== Vitis vinifera Thiamine thiazole synthase 1, chloroplastic (THI1-1) [F6H9A9] ==

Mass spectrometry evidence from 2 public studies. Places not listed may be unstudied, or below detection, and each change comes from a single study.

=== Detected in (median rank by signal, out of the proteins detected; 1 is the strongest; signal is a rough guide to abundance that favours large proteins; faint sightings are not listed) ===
leaf (Vitis vinifera with Grapevine red blotch virus) | #220 of 3000 (1 study)
leaf | #230 of 2900 (1 study)
young leaf | #280 of 2400 (1 study)
young leaf (Vitis vinifera with Grapevine red blotch virus) | #330 of 2400 (1 study)
berry mesocarp | #410 of 1400 (1 study)
leaf petiole (Vitis vinifera with Grapevine red blotch virus) | #910 of 4000 (1 study)
leaf petiole | #920 of 3900 (1 study)

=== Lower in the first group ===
veraison vs pre-veraison [berry mesocarp of Niagara Rosada grapevine]: 1.7× (n=3)